**GDA – Guanine deaminase, Sus scrofa**

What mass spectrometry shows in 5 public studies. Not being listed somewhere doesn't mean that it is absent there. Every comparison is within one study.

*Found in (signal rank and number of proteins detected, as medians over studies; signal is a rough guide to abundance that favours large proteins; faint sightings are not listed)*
• cerebral cortex | #150 of 4600 (1 study)
• caudate nucleus | #250 of 5100 (1 study)
• endometrium | #1100 of 5100 (1 study)
• pancreas | #1500 of 6900 (1 study)
• jejunum | #2100 of 3500 (1 study)

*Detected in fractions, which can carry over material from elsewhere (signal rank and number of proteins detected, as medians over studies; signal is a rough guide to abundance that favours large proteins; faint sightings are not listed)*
• gastric parietal cells, tubulovesicles | #500 of 2400 (1 study)
• gastric parietal cells, stimulation-associated vesicles | #600 of 2400 (1 study)